## Tb927.8.2640 ubiquitin-activating enzyme E1, putative, Trypanosoma brucei [Tb927.8.2640:mRNA-p1]

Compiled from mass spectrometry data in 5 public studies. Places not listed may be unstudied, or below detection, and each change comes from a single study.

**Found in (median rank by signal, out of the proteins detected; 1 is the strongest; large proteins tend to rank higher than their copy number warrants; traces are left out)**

bloodstream form: rank 290 of 3900 (1 study)
cultured cells: rank 460 of 3700 (4 studies, 210 to 620)

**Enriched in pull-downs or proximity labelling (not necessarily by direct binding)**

streptavidin pull-downs from Trypanosoma brucei bloodstream forms | CARP3-BirA* proximity labelling vs control | 3-fold (n=3)